Conditioned medium metabolome of unstretched mouse HL-1 cardiomyocytes after MuRF1 shRNA knockdown

Mouse HL-1 atrial cardiomyocytes were transduced with an adenovirus expressing shRNA against MuRF1 (Trim63) to lower its expression temporarily. MuRF1 is a muscle-specific E3 ubiquitin ligase that targets sarcomeric proteins and some metabolic enzymes for breakdown by the proteasome. These cells were not stretched. Their DMEM culture medium was collected and analysed by non-targeted GC-MS of trimethylsilyl derivatives.

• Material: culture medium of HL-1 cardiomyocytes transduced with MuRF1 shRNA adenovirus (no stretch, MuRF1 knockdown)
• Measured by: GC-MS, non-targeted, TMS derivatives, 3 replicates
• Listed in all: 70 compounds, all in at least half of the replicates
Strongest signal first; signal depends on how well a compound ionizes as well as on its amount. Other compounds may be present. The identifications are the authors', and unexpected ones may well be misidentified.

Metabolite,Seen in
Lactic acid,3/3
Hexose,3/3
Glutamic acid,3/3
Lysine,3/3
Ketohexose,3/3
Threonine,3/3
Tyrosine,3/3
Glycine,3/3
myo-Inositol,3/3
Phenylalanine,3/3
Serine,3/3
Isoleucine,3/3
Hexitol,3/3
Alanine,3/3
Urea,3/3
Valine,3/3
Leucine,3/3
Glycerol,3/3
Ornithine,3/3
Glutamine,3/3
Proline,3/3
Phosphoric acid,3/3
Threitol or Erythritol,3/3
Cystine,3/3
Methionine,3/3
Stearic acid,3/3
Tryptophan,3/3
Succinic acid,3/3
MG 16:0,3/3
Palmitic acid,3/3
Pyruvic acid,3/3
Histidine,3/3
2-Oxoglutaric acid,3/3
Citric acid or Isocitric acid,3/3
2-Oxo-4-methylvaleric acid or 2-Oxo-3-methylvaleric acid,3/3
Pyridoxine,3/3
Pantothenic acid,3/3
Malic acid,3/3
Aminomalonic acid,3/3
Erythronic acid or Threonic acid,3/3
Asparagine,3/3
Pentitol,3/3
Cholesterol,3/3
Aldopentose,2/3
Allantoin,3/3
GABA,3/3
Ketopentose,3/3
Sugar acid,3/3
2-Ketoisovaleric acid,3/3
Cysteine or Creatinine,3/3
Uric acid,3/3
Arginine,3/3
Xanthine,3/3
Disaccharide,3/3
Methionine sulfoxide,3/3
Aspartic acid,3/3
Myristic acid or Pentadecanol,3/3
Fumaric acid,3/3
Glyceric acid,3/3
Benzoic acid,3/3
2-Hydroxypyridine,3/3
Uracil,3/3
Pseudouridine,3/3
Nicotinamide,2/3
beta-Alanine,3/3
Pentonic acids,2/3
3-Phenyllactic acid,2/3
2-Hydroxyvaleric acid,3/3
Glycerol 3-phosphate,3/3
Ethanolamine,3/3

Lactic acid and hexose top the ranking, followed by glutamic acid, lysine and other amino acids, most of them supplied in DMEM. Lactate leaves the cells after glycolysis. The amino acids and vitamins such as pyridoxine and pantothenic acid come largely from the medium formulation, so their ranks say more about the medium than about the cells.